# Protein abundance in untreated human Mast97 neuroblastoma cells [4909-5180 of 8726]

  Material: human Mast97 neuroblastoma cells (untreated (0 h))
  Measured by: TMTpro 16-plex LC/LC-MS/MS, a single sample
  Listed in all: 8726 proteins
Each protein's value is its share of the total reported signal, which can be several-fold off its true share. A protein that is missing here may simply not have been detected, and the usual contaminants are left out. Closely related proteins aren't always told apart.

72 kDa type IV collagenase (MMP2): 19 ppm; Enhancer of polycomb homolog 2 (EPC2): 19 ppm; Immunoglobulin superfamily member 8 (IGSF8): 19 ppm; Matrilin-2 (MATN2): 19 ppm; Homo sapiens G-2 and S-phase expressed 1 (GTSE1), mRNA. (uc011aqy.2): 19 ppm; Lysine-specific demethylase 2B (KDM2B): 19 ppm; Mechanosensitive cation channel TMEM63B (TMEM63B): 19 ppm; Ribonuclease P protein subunit p30 (RPP30): 19 ppm; G2 and S phase-expressed protein 1 (GTSE1): 19 ppm; Mediator of RNA polymerase II transcription subunit 23 (MED23): 19 ppm; Ashwin (C2orf49): 19 ppm; UAP56-interacting factor (FYTTD1): 19 ppm; Rho guanine nucleotide exchange factor 10-like protein (ARHGEF10L): 19 ppm; Calcium uniporter protein, mitochondrial (MCU): 19 ppm; Protein numb homolog (NUMB): 19 ppm; Lysine-specific demethylase 2A (KDM2A): 19 ppm; NEDD4-binding protein 1 (N4BP1): 19 ppm; RNA-binding protein 41 (RBM41): 19 ppm; Immunoglobulin superfamily DCC subclass member 4 (IGDCC4): 19 ppm; Protein prenyltransferase alpha subunit repeat-containing protein 1 (PTAR1): 19 ppm.
Beta-1,4 N-acetylgalactosaminyltransferase 1 (B4GALNT1): 19 ppm; Protein HIRA (HIRA): 19 ppm; Actin-related protein 2/3 complex subunit 1B (ARPC1B): 19 ppm; Intraflagellar transport protein 46 homolog (IFT46): 19 ppm; Serine/threonine-protein kinase 16 (STK16): 19 ppm; BAG family molecular chaperone regulator 4 (BAG4): 19 ppm; Ankyrin repeat domain-containing protein 11 (ANKRD11): 19 ppm; Isocitrate dehydrogenase [NAD] subunit beta, mitochondrial (IDH3B): 19 ppm; Tyrosine-protein phosphatase non-receptor type 13 (PTPN13): 19 ppm; Ganglioside-induced differentiation associated protein 1 (Q71U71): 19 ppm; Unconventional myosin-Vc (MYO5C): 19 ppm; Protein strawberry notch homolog 2 (SBNO2): 19 ppm; Plastin-1 (PLS1): 19 ppm; Attractin (ATRN): 19 ppm; Leucine-rich repeat-containing protein 49 (LRRC49): 19 ppm; Succinate dehydrogenase [ubiquinone] flavoprotein subunit, mitochondrial (SDHA): 19 ppm; Ketohexokinase (KHK): 19 ppm; Pseudouridylate synthase RPUSD2 (RPUSD2): 19 ppm; DNA oxidative demethylase ALKBH2 (ALKBH2): 19 ppm; ATPase family gene 2 protein homolog B (AFG2B): 19 ppm.
Phosphatidylinositol 3-kinase regulatory subunit alpha (PIK3R1): 19 ppm; Ubiquitin-associated domain-containing protein 2 (UBAC2): 19 ppm; 1,4-alpha-glucan-branching enzyme (GBE1): 19 ppm; Translocating chain-associated membrane protein 1 (TRAM1): 19 ppm; SH3 domain-binding protein 1 (SH3BP1): 18 ppm; PDZ and LIM domain protein 4 (PDLIM4): 18 ppm; Glucose 1,6-bisphosphate synthase (PGM2L1): 18 ppm; Origin recognition complex subunit 4 (ORC4): 18 ppm; Myosin-1 (MYH1): 18 ppm; N(6)-adenosine-methyltransferase catalytic subunit METTL3 (METTL3): 18 ppm; Colorectal mutant cancer protein (MCC): 18 ppm; Phosphatidylinositol 3-kinase catalytic subunit type 3 (PIK3C3): 18 ppm; SH2 domain-containing adapter protein D (SHD): 18 ppm; F-box/LRR-repeat protein 6 (FBXL6): 18 ppm; Zinc finger protein 512B (ZNF512B): 18 ppm; SH3 and PX domain-containing protein 2A (SH3PXD2A): 18 ppm; GRINL1A combined protein 15 (GCOM1): 18 ppm; Endoplasmic reticulum aminopeptidase 1 (ERAP1): 18 ppm; Sentrin-specific protease 6 (SENP6): 18 ppm; Ribitol 5-phosphate transferase FKRP (FKRP): 18 ppm.
Mannose-1-phosphate guanylyltransferase catalytic subunit beta (GMPPB): 18 ppm; Transmembrane protein 181 (TMEM181): 18 ppm; COMM domain-containing protein 10 (COMMD10): 18 ppm; Ankyrin repeat and IBR domain-containing protein 1 (ANKIB1): 18 ppm; Transcription termination factor 1 (TTF1): 18 ppm; T-cell immunomodulatory protein (ITFG1): 18 ppm; Phosphatidylserine decarboxylase proenzyme, mitochondrial (PISD): 18 ppm; INO80 complex subunit B (INO80B): 18 ppm; Sentrin-specific protease 1 (SENP1): 18 ppm; Disintegrin and metalloproteinase domain-containing protein 17 (ADAM17): 18 ppm; Ras GTPase-activating protein 2 (RASA2): 18 ppm; Non-structural maintenance of chromosomes element 4 homolog A (NSMCE4A): 18 ppm; Protein DPCD (DPCD): 18 ppm; Delta-1-pyrroline-5-carboxylate dehydrogenase, mitochondrial (ALDH4A1): 18 ppm; WD repeat-containing protein 87 (WDR87): 18 ppm; Calcium load-activated calcium channel (TMCO1): 18 ppm; Integrator complex subunit 15 (INTS15): 18 ppm; Homeobox protein SIX3 (SIX3): 18 ppm; Glutamine--fructose-6-phosphate aminotransferase [isomerizing] 2 (GFPT2): 18 ppm; Zinc finger protein 106 homolog (Mouse), isoform CRA_a (ZFP106): 18 ppm.
DNA topoisomerase 3-alpha (TOP3A): 18 ppm; Acyl-CoA:lysophosphatidylglycerol acyltransferase 1 (LPGAT1): 18 ppm; BCL2/adenovirus E1B 19 kDa protein-interacting protein 3 (BNIP3): 18 ppm; Centrosomal protein of 290 kDa (CEP290): 18 ppm; Ferry endosomal RAB5 effector complex subunit 3 (FERRY3): 18 ppm; Beta-parvin (PARVB): 18 ppm; Pleckstrin homology domain-containing family A member 6 (PLEKHA6): 18 ppm; GPI-anchor transamidase (PIGK): 18 ppm; Nuclear prelamin A recognition factor (NARF): 18 ppm; Ubiquitin-associated domain-containing protein 1 (UBAC1): 18 ppm; Zinc finger protein 280C (ZNF280C): 18 ppm; Putative divalent cation/proton antiporter TMEM165 (TMEM165): 18 ppm; E3 ubiquitin-protein ligase RNF220 (RNF220): 18 ppm; NADH dehydrogenase [ubiquinone] iron-sulfur protein 5 (NDUFS5): 18 ppm; Protein Njmu-R1 (C17orf75): 18 ppm; Roundabout homolog 1 (ROBO1): 18 ppm; Microtubule-associated protein 6 (MAP6): 18 ppm; CD63 antigen (CD63): 18 ppm; BRCA2 and CDKN1A-interacting protein (BCCIP): 18 ppm; BBSome complex member BBS2 (BBS2): 18 ppm.
Zinc finger CCCH-type with G patch domain-containing protein (ZGPAT): 18 ppm; TNF receptor-associated factor 2 (TRAF2): 18 ppm; RNA polymerase II-associated protein 1 (RPAP1): 18 ppm; Transmembrane protein 41A (TMEM41A): 18 ppm; Protein FAM118B (FAM118B): 18 ppm; ETS domain-containing protein Elk-1 (ELK1): 18 ppm; Gem-associated protein 8 (GEMIN8): 18 ppm; Phosphatidylinositol 4-phosphate 5-kinase type-1 alpha (PIP5K1A): 18 ppm; Coiled-coil domain-containing protein 25 (CCDC25): 18 ppm; Heat shock factor protein 2 (HSF2): 18 ppm; Netrin receptor UNC5C (UNC5C): 18 ppm; Cilia- and flagella-associated protein 99 (CFAP99): 18 ppm; tRNA-splicing endonuclease subunit Sen2 (TSEN2): 18 ppm; Sorting nexin-15 (SNX15): 18 ppm; Methionine--tRNA ligase, mitochondrial (MARS2): 18 ppm; Multidrug resistance-associated protein 1 (ABCC1): 18 ppm; Centrosomal protein of 152 kDa (CEP152): 18 ppm; SLAIN motif-containing protein 2 (SLAIN2): 18 ppm; Protein N-terminal asparagine amidohydrolase (NTAN1): 18 ppm; Angiogenic factor with G patch and FHA domains 1 (AGGF1): 18 ppm.
RELT-like protein 2 (RELL2): 18 ppm; Gigaxonin (GAN): 18 ppm; Dedicator of cytokinesis protein 4 (DOCK4): 18 ppm; Adhesion G protein-coupled receptor L3 (ADGRL3): 18 ppm; Filamin-A-interacting protein 1 (FILIP1): 18 ppm; NADH dehydrogenase [ubiquinone] 1 alpha subcomplex subunit 13 (NDUFA13): 18 ppm; DNA polymerase zeta catalytic subunit (REV3L): 18 ppm; Dixin (DIXDC1): 18 ppm; UV radiation resistance-associated gene protein (UVRAG): 18 ppm; ADP-ribose glycohydrolase OARD1 (OARD1): 18 ppm; Divergent protein kinase domain 1B (DIPK1B): 18 ppm; Semaphorin-4C (SEMA4C): 18 ppm; Protein phosphatase Slingshot homolog 2 (SSH2): 18 ppm; Solute carrier family 38 member 10 (SLC38A10): 18 ppm; Phosphopantothenate--cysteine ligase (PPCS): 18 ppm; Protein KTI12 homolog (KTI12): 18 ppm; Zinc finger homeobox protein 2 (ZFHX2): 18 ppm; TNFAIP3-interacting protein 1 (TNIP1): 18 ppm; Calcineurin-binding protein cabin-1 (CABIN1): 18 ppm; Hsp90 co-chaperone Cdc37-like 1 (CDC37L1): 18 ppm.
Ryanodine receptor 2 (RYR2): 18 ppm; DSN1_35402102_374aa: 18 ppm; Signal-induced proliferation-associated 1-like protein 2 (SIPA1L2): 18 ppm; Transporter (SLC6A6): 18 ppm; Ribonuclease 3 (DROSHA): 18 ppm; Tudor-interacting repair regulator protein (NUDT16L1): 18 ppm; Scavenger receptor cysteine-rich domain-containing protein SCART1 (SCART1): 18 ppm; Mitochondrial nucleoid-associated protein 1 (MTNAP1): 18 ppm; Ecotropic viral integration site 5 protein homolog (EVI5): 18 ppm; Disks large homolog 2 (DLG2): 18 ppm; PHD finger protein 23 (PHF23): 18 ppm; Immunoglobulin superfamily containing leucine-rich repeat protein 2 (ISLR2): 18 ppm; Protein C10 (C12orf57): 18 ppm; Protein TANC1 (TANC1): 18 ppm; NADH dehydrogenase [ubiquinone] 1 subunit C1, mitochondrial (NDUFC1): 18 ppm; Kinetochore-associated protein DSN1 homolog (DSN1): 18 ppm; Breast cancer anti-estrogen resistance protein 1 (BCAR1): 18 ppm; Zinc finger protein 132 (ZNF132): 18 ppm; NEDD4-binding protein 2-like 2 (N4BP2L2): 18 ppm; Uncharacterized protein C1orf50 (C1orf50): 18 ppm.
Serine/threonine-protein kinase BRSK1 (BRSK1): 18 ppm; Pleckstrin homology domain-containing family A member 3 (PLEKHA3): 18 ppm; Vesicle transport protein SEC20 (BNIP1): 18 ppm; G patch domain-containing protein 11 (GPATCH11): 18 ppm; Threonine--tRNA ligase 2, cytoplasmic (TARS3): 18 ppm; F-box/WD repeat-containing protein 9 (FBXW9): 18 ppm; Rho-related GTP-binding protein RhoG (RHOG): 18 ppm; Neuronal growth regulator 1 (NEGR1): 18 ppm; Eukaryotic translation initiation factor 3 subunit M (EIF3M): 18 ppm; Nuclear receptor coactivator 2 (NCOA2): 18 ppm; DENN domain-containing protein 10 (DENND10): 18 ppm; Chaperone Ric-8B (RIC8B): 18 ppm; Mediator of RNA polymerase II transcription subunit 13 (MED13): 17 ppm; Synaptopodin (SYNPO): 17 ppm; tRNA-dihydrouridine(47) synthase [NAD(P)(+)]-like (DUS3L): 17 ppm; Dipeptidyl peptidase 9 (DPP9): 17 ppm; Stromal membrane-associated protein 2 (SMAP2): 17 ppm; DNA-binding protein RFXANK (RFXANK): 17 ppm; Protein IMPACT (IMPACT): 17 ppm; V-type proton ATPase 116 kDa subunit a 2 (ATP6V0A2): 17 ppm.
Sorbin and SH3 domain-containing protein 1 (SORBS1): 17 ppm; FK506-binding protein-like (FKBPL): 17 ppm; tRNA-splicing endonuclease subunit Sen54 (TSEN54): 17 ppm; Zinc finger and BTB domain-containing protein 10 (ZBTB10): 17 ppm; Aspartyl/asparaginyl beta-hydroxylase (ASPH): 17 ppm; Transcriptional repressor NF-X1 (NFX1): 17 ppm; Snurportin-1 (SNUPN): 17 ppm; ERI1 exoribonuclease 3 (ERI3): 17 ppm; Tubulin-specific chaperone cofactor E-like protein (TBCEL): 17 ppm; Phosphatidylinositol 4-phosphate 3-kinase C2 domain-containing subunit beta (PIK3C2B): 17 ppm; Solute carrier family 22 member 17 (SLC22A17): 17 ppm; GPALPP motifs-containing protein 1 (GPALPP1): 17 ppm; Rap guanine nucleotide exchange factor 4 (RAPGEF4): 17 ppm; Mitochondrial import inner membrane translocase subunit Tim21 (TIMM21): 17 ppm; Tyrosine-protein kinase ABL1 (ABL1): 17 ppm; Nucleotide triphosphate diphosphatase NUDT15 (NUDT15): 17 ppm; Proline-rich AKT1 substrate 1 (AKT1S1): 17 ppm; Centrosomal protein POC5 (POC5): 17 ppm; Mitochondrial antiviral-signaling protein (MAVS): 17 ppm; Patatin-like phospholipase domain-containing protein 6 (PNPLA6): 17 ppm.
Mediator of RNA polymerase II transcription subunit 30 (MED30): 17 ppm; GRB2-associated-binding protein 2 (GAB2): 17 ppm; Stonin-2 (STON2): 17 ppm; Protein SREK1IP1 (SREK1IP1): 17 ppm; DNA-dependent metalloprotease SPRTN (SPRTN): 17 ppm; Protein NEDD1 (NEDD1): 17 ppm; Zinc fingers and homeoboxes protein 1 (ZHX1): 17 ppm; Zinc finger and SCAN domain-containing protein 21 (ZSCAN21): 17 ppm; Small EDRK-rich factor 2 (SERF2): 17 ppm; Dynein axonemal heavy chain 5 (DNAH5): 17 ppm; CBP80/20-dependent translation initiation factor (CTIF): 17 ppm; Ribonucleoprotein PTB-binding 2 (RAVER2): 17 ppm; Caspase recruitment domain-containing protein 19 (CARD19): 17 ppm; Acyl-CoA dehydrogenase family member 10 (ACAD10): 17 ppm; Phosphatidylinositol-3,5-bisphosphate 3-phosphatase MTMR4 (MTMR4): 17 ppm; Ubiquinol-cytochrome c reductase complex assembly factor 6 (UQCC6): 17 ppm; Protein FAM110B (FAM110B): 17 ppm; Dolichyl-diphosphooligosaccharide--protein glycosyltransferase subunit DAD1 (DAD1): 17 ppm; Rab5 GDP/GTP exchange factor (RABGEF1): 17 ppm; Phenylalanine--tRNA ligase, mitochondrial (FARS2): 17 ppm.
Sphingosine-1-phosphate phosphatase 1 (SGPP1): 17 ppm; Kelch-like ECH-associated protein 1 (KEAP1): 17 ppm; cAMP-dependent protein kinase type I-beta regulatory subunit (PRKAR1B): 17 ppm; Sodium-dependent multivitamin transporter (SLC5A6): 17 ppm; Alpha-ketoglutarate-dependent dioxygenase alkB homolog 4 (ALKBH4): 17 ppm; Syntaxin-10 (STX10): 17 ppm; Dedicator of cytokinesis protein 10 (DOCK10): 17 ppm; Rho GTPase-activating protein 23 (ARHGAP23): 17 ppm; DNA-directed RNA polymerases I and III subunit RPAC1 (POLR1C): 17 ppm; Actin-related protein 8 (ACTR8): 17 ppm; Leucine-rich repeat and calponin homology domain-containing protein 2 (LRCH2): 17 ppm; Spermatogenesis-defective protein 39 homolog (VIPAS39): 17 ppm; Torsin-3A (TOR3A): 17 ppm; Ribosomal protein S6 kinase alpha-6 (RPS6KA6): 17 ppm; Survival of motor neuron-related-splicing factor 30 (SMNDC1): 17 ppm; Pyridoxal kinase (PDXK): 17 ppm; E3 ubiquitin-protein ligase MSL2 (MSL2): 17 ppm; DENN domain-containing protein 5B (DENND5B): 17 ppm; Disks large homolog 3 (DLG3): 17 ppm; Spindle and kinetochore-associated protein 2 (SKA2): 17 ppm.
AP-5 complex subunit zeta-1 (AP5Z1): 17 ppm; Transcription factor MafG (MAFG): 17 ppm; DNA polymerase epsilon subunit 2 (POLE2): 17 ppm; Epsin-1 (EPN1): 17 ppm; Lysine-specific demethylase 5A (KDM5A): 17 ppm; Histone-lysine N-methyltransferase, H3 lysine-79 specific (DOT1L): 17 ppm; Solute carrier family 12 member 4 (SLC12A4): 17 ppm; Phospholipid-transporting ATPase (B7Z880): 17 ppm; Regulator of microtubule dynamics protein 3 (RMDN3): 17 ppm; E3 ubiquitin-protein ligase RNF169 (RNF169): 17 ppm; UPF0606 protein KIAA1549L (KIAA1549L): 17 ppm; Plexin-A3 (PLXNA3): 17 ppm; Protein kinase C epsilon type (PRKCE): 17 ppm; Armadillo repeat-containing X-linked protein 4 (ARMCX4): 17 ppm; Protein PALS1 (PALS1): 17 ppm; All trans-polyprenyl-diphosphate synthase PDSS2 (PDSS2): 17 ppm; Zinc finger FYVE domain-containing protein 16 (ZFYVE16): 17 ppm; PHD finger protein 10 (PHF10): 17 ppm; Mitotic spindle assembly checkpoint protein MAD2B (MAD2L2): 17 ppm; PHD finger protein 20 (PHF20): 17 ppm.
Cyclic AMP-dependent transcription factor ATF-6 alpha (ATF6): 17 ppm; Bis(5'-adenosyl)-triphosphatase ENPP4 (ENPP4): 17 ppm; Protein phosphatase inhibitor 2 (PPP1R2): 17 ppm; Cysteine desulfurase (NFS1): 17 ppm; Peroxisomal biogenesis factor 3 (PEX3): 17 ppm; Centriolin (CNTRL): 17 ppm; G kinase-anchoring protein 1 (GKAP1): 17 ppm; cDNA FLJ59366, highly similar to SAPS domain family member 3 (B4DP39): 17 ppm; Paraneoplastic antigen-like protein 8B (PNMA8B): 17 ppm; Zinc finger protein 579 (ZNF579): 17 ppm; Nidogen-1 (NID1): 17 ppm; Hypoxia-inducible factor 1-alpha inhibitor (HIF1AN): 17 ppm.